== ppsR Phosphoenolpyruvate synthase regulatory protein in Escherichia coli [P0A8A4] ==

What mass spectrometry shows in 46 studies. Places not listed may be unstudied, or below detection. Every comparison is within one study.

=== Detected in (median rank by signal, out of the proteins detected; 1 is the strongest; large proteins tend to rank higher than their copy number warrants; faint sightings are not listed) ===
  cultured cells: rank 930 of 2000 (38 studies, middle half 830 to 1100)
  biofilm: rank 1000 of 2100 (2 studies, 940 to 1200)
  cultured cells (Escherichia coli with Escherichia phage hildybeyeler): rank 1200 of 2400 (1 study)
  cultured cells (Escherichia coli with Piromyces finnis): rank 1000 of 1600 (1 study)
  cultured cells (Escherichia coli with Escherichia virus T7): rank 1400 of 2700 (1 study)

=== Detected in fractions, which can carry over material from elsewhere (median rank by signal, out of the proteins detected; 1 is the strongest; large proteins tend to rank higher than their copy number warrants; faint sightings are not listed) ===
  cultured cells, protein aggregates: rank 340 of 2400 (1 study)

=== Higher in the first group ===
  Escherichia coli W3110 Δrha cells carrying a rhamnose-inducible expression vector, grown in LB; periplasmic hGH production (DsbA signal peptide) vs empty vector: 1.5x (n=3)
  Escherichia coli W3110 Δrha cells carrying a rhamnose-inducible expression vector, grown in LB; periplasmic hGH production (OmpA signal peptide) vs empty vector: 1.9x (n=3)
  uropathogenic Escherichia coli CFT073 cells grown in MOPS glucose minimal medium; aerobic vs anaerobic growth, wild type: 1.9x (n=3)
  Escherichia coli K-12 MG1655 cultures; 5x rnpA49 amplification vs rnpA49 parent, both at 40 C: 1.5x (n=2)
  Escherichia coli BW25113 cells grown anaerobically in LB with nitrate; 2,2'-dipyridyl (iron chelation) vs no chelator, in tusA deletion: 1.6x (n=3)
  soluble fraction of E. coli delta metC cells grown in minimal medium to stationary phase; Resc4 expression vs natural metC expression: 1.9x (n=3)

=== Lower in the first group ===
  Escherichia coli K-12 cells; editing-deficient IleRS vs wild-type IleRS, both with clpB deletion and norvaline added: 1.7x (n=4)
  Escherichia coli K-12 MG1655 cells grown in Gutnick minimal medium and nitrogen-starved for 24 h; hfq deletion vs wild type: 1.4x (n=3)
  Escherichia coli ATCC 25922 cells grown in LB to early stationary phase; corramycin (0.125x MIC) vs DMSO: 1.7x (n=4)
  engineered formatotrophic Escherichia coli K4 strains carrying the mevalonate pathway plasmid; evolved K4Me1 vs K4e parental strain, during mevalonate production: 1.5x (n=4)
  engineered formatotrophic Escherichia coli K4 strains carrying the mevalonate pathway plasmid; evolved K4Me2 vs K4e parental strain, during mevalonate production: 1.9x (n=4)

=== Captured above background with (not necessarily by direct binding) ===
  soluble lysate of Escherichia coli on Ni-NTA columns; Resc4 pull-down vs column without bait: 7.6x (n=2)
  pull-downs from Escherichia coli MG1655 lysate with His-tag immobilized DXPS; DXPS pull-down vs blank control: quantified only in DXPS bait (n=3, technical repeats)